Title: Bacillus subtilis yueH, Uncharacterized protein YueH [O32093]

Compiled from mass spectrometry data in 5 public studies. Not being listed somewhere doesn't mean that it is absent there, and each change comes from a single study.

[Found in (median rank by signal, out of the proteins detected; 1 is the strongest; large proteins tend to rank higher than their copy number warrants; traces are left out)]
- cultured cells  rank 690 of 1800 (4 studies, 500 to 820)
- pellicle biofilm  rank 1700 of 2500 (1 study)

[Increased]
- 3% ethanol (60 min) vs untreated [Bacillus subtilis PY79 wild-type cells]: 2.8x (n=3)
- 3% ethanol (60 min) vs untreated, in stressosome deletion strain [Bacillus subtilis PY79 cells with clean deletion of rsbRA-rsbS and all other stressosome components]: 4.7x (n=3)
- 3% ethanol (60 min) vs untreated, in rsbRA/rsbS stop-codon strain [Bacillus subtilis PY79 cells with stop codons in rsbRA and rsbS and deletion of other stressosome components]: 4.8x (n=3)

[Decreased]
- transition phase vs late exponential phase, wild type [Bacillus subtilis 168 cells grown in LB]: 2.8x (n=4)